**Laminin subunit alpha-4 (LAMA4), Macaca mulatta [F6PZI2]**

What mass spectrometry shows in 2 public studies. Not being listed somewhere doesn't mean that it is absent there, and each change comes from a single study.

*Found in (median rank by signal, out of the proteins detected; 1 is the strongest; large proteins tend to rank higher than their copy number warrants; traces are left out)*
fallopian tube; rank 410 of 6400 (1 study)
cecum; rank 440 of 6500 (1 study)
femoral vein; rank 340 of 3300 (1 study)
femoral artery; rank 400 of 3500 (1 study)
uterus; rank 480 of 4800 (1 study)
carotid artery; rank 490 of 4500 (1 study)
lung; rank 620 of 6200 (1 study)
ileocecum; rank 740 of 5300 (1 study)
stomach; rank 890 of 6600 (1 study)
aortic arch; rank 770 of 4800 (1 study)
duodenum; rank 860 of 5900 (1 study)
ovary; rank 840 of 4400 (1 study)
thyroid gland; rank 950 of 5000 (1 study)
adrenal gland; rank 1500 of 7100 (1 study)
heart; rank 1000 of 3300 (1 study)
facial skin; rank 1300 of 3400 (1 study)
skin of back; rank 1800 of 5300 (1 study)
thymus; rank 2500 of 6800 (1 study)
pancreas; rank 2400 of 5300 (1 study)
kidney; rank 2800 of 5900 (1 study)
pituitary gland; rank 3800 of 7200 (1 study)

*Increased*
gestation day 135 vs day 85, in albumin-depleted amniotic fluid from pregnant rhesus macaques: 3× (n=7)